## PVA21 Vesicle-associated protein 2-1 in Arabidopsis thaliana [Q9LVU1]

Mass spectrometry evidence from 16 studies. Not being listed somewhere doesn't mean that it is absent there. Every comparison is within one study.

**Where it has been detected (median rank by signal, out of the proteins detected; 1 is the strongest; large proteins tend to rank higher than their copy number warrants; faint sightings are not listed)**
- leaf trichomes: #620 of 940 (1 study)
- whole plant: #3600 of 10000 (1 study)
- seedling: #2500 of 5000 (4 studies, 2100 to 2800)
- cell suspension culture: #2600 of 4800 (1 study)
- mature pollen: #2300 of 3700 (1 study)
- root: #3600 of 6200 (4 studies, 2900 to 4500)
- cultured cells: #3300 of 5100 (2 studies, 2400 to 4200)

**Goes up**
- Arabidopsis thaliana plants; nitrogen starvation vs control with nitrogen, in atg8 nine-gene mutant: 1.7× (n=4)

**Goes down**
- whole seedlings of Arabidopsis thaliana Col-0 grown 3 days in the dark; 24 h white light vs 0 h (etiolated): 2× (n=3)
- whole seedlings of Arabidopsis thaliana Col-0 grown 3 days in the dark; 48 h white light vs 0 h (etiolated): 2.3× (n=3)
- whole seedlings of Arabidopsis thaliana Col-0 grown 3 days in the dark; 72 h white light vs 0 h (etiolated): 2.8× (n=3)
- whole seedlings of Arabidopsis thaliana Col-0 grown 3 days in the dark; 96 h white light vs 0 h (etiolated): 2.6× (n=3)

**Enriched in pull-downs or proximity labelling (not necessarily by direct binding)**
- streptavidin pull-downs from roots of Arabidopsis thaliana seedlings fed biotin; CASP1-TurboID vs cytosolic TurboID: 10× (n=3)
- streptavidin pull-downs from roots of Arabidopsis thaliana seedlings fed biotin; CASP1-TurboID vs plasma membrane TurboID (SYP122): quantified only in CASP1-TurboID (n=3)